## ATP5PB (ATP synthase subunit b) in Macaca fascicularis

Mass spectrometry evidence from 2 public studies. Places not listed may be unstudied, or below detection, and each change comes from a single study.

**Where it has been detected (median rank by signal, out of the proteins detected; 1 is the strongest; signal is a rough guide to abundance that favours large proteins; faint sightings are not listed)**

- cerebral cortex  rank 2300 of 5300 (1 study)
- spinal cord  rank 2800 of 5200 (1 study)

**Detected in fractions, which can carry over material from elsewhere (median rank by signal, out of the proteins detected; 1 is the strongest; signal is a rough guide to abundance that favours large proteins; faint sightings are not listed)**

- cerebral cortex, synaptosomes  rank 480 of 7900 (1 study)